**PA3759 (Probable aminotransferase), Pseudomonas aeruginosa**

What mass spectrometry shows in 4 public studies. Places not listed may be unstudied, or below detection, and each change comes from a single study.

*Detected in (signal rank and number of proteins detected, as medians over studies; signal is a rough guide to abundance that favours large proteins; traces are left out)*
cultured cells  #1700 of 3800 (2 studies, 1300 to 2100)

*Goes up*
hydrogen peroxide (2 h) vs untreated 2 h control — Pseudomonas aeruginosa clinical isolate LESB58 grown in cation-adjusted Mueller-Hinton broth — 1.9x (n=4)
carbenicillin (4 h) vs untreated 4 h control — Pseudomonas aeruginosa clinical isolate LESB58 grown in cation-adjusted Mueller-Hinton broth — 2.1x (n=4)

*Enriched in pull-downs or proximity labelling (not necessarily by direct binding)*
heme probe IW39 vs DMSO, cells grown in LB medium — probe-labelled, biotin-enriched proteins from Pseudomonas aeruginosa PAO1 cells — 3.1x (n=4)
heme probe IW39 vs DMSO, cells grown in minimal medium — probe-labelled, biotin-enriched proteins from Pseudomonas aeruginosa PAO1 cells — 2.7x (n=4)